# Gfus – GDP-L-fucose synthase in Rattus norvegicus

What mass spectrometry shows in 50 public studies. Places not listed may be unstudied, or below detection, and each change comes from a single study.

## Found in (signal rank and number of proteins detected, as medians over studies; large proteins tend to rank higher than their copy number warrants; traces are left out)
• submandibular gland: rank 360 of 4700 (1 study)
• testis: rank 360 of 4400 (2 studies, 300 to 420)
• NR8383 cells: rank 750 of 6000 (1 study)
• prostate: rank 710 of 3900 (1 study)
• lung: rank 1100 of 7600 (2 studies, 730 to 1400)
• trigeminal ganglion: rank 930 of 4800 (1 study)
• ovary: rank 780 of 2400 (1 study)
• liver: rank 1000 of 3600 (6 studies, 780 to 1300)
• PC12 cells: rank 1100 of 3900 (1 study)
• spinal cord: rank 1500 of 6700 (2 studies, 1300 to 1800)
• kidney: rank 1500 of 6200 (4 studies, 1200 to 3300)
• INS-1E cells: rank 2100 of 10000 (1 study)
• bronchoalveolar lavage fluid: rank 680 of 1100 (1 study)
• cerebellum molecular layer: rank 1600 of 5100 (1 study)
• cerebellar white matter: rank 1600 of 4900 (1 study)
• astrocytes: rank 1400 of 3700 (1 study)
• cortical neurons: rank 1600 of 4700 (1 study)
• skeletal muscle: rank 1500 of 3400 (1 study)
• spinal dorsal horn: rank 1000 of 1700 (1 study)
• atrial cardiomyocytes: rank 1700 of 4400 (1 study)
• primary hepatocytes: rank 1200 of 2200 (1 study)
• kidney tubules: rank 2100 of 5900 (1 study)
• RCS cells: rank 1600 of 3400 (1 study)
• urine: rank 1200 of 1900 (1 study)
• cochlea: rank 1300 of 2000 (1 study)
• heart left ventricle: rank 1900 of 3300 (2 studies, 1800 to 2000)
• brain: rank 2000 of 3300 (4 studies, 1400 to 2700)
• cultured neuronal cells: rank 2700 of 6300 (1 study)
• frontal cortex: rank 2600 of 5800 (2 studies, 2500 to 2700)
• hippocampus: rank 2500 of 5200 (6 studies, 1500 to 3600)
• heart: rank 2400 of 4400 (5 studies, 1200 to 2600)
• cardiomyocytes: rank 2300 of 4000 (1 study)
• cerebral cortex: rank 2300 of 3900 (1 study)
• INS-1 cells: rank 2800 of 5000 (1 study)
• medial amygdala: rank 2600 of 4500 (1 study)
• neocortex: rank 2300 of 3300 (1 study)
• bone marrow mesenchymal stromal cells: rank 3400 of 7300 (1 study)
• glomerulus: rank 3700 of 6200 (1 study)

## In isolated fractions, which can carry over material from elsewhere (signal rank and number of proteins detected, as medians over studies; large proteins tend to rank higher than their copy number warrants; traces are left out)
• INS-1E cells, cytoplasm: rank 1000 of 6800 (1 study)

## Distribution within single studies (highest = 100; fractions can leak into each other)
• testis 100, kidney 27, lung 18, skeletal muscle 16
• testis 100, liver 33, kidney 28, brain 24
• fractions of INS-1E cells: cytoplasm 100, whole 31, nucleus 1, membranes 1

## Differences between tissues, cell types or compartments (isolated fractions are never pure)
• Rattus norvegicus INS-1E cells; cytoplasm vs total lysate: 2.4× higher (n=3)
• Rattus norvegicus INS-1E cells; membrane fraction vs total lysate: 31× lower (n=3)
• Rattus norvegicus INS-1E cells; nucleus vs total lysate: 24× lower (n=3)
• Rattus norvegicus; lung vs kidney: 1.6× lower (n=4)
• Rattus norvegicus; testis vs kidney: 3.8× higher (n=4)